Candida albicans CAALFM_C500100CA Transmembrane protein [A0A1D8PMU2]

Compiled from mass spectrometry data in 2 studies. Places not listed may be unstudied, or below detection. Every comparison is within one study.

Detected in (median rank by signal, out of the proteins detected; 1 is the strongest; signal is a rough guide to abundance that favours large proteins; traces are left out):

• cultured cells [rank 2000 of 4300 (1 study)]

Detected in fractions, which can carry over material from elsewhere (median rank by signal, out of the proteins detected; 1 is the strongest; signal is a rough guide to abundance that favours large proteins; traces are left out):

• cultured cells, mitochondria [rank 280 of 2000 (1 study)]

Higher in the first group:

• gid5 deletion vs wild type, in Candida albicans cells: 1.8x (n=3)
• gid4 deletion vs wild type, before copper stress, in Candida albicans cells: 2x (n=3)
• gid4 deletion vs wild type, 15 min copper stress, in Candida albicans cells: 1.8x (n=3)